# Ig-like domain-containing protein (TPPNR1L), Gallus gallus

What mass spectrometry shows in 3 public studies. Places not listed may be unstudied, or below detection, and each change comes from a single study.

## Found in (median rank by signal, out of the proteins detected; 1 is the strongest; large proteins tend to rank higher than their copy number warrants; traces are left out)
bursa of Fabricius (Gallus gallus with Reticuloendotheliosis virus): rank 2300 of 5600 (1 study)
brain: rank 2800 of 6300 (1 study)
midbrain: rank 4000 of 5800 (1 study)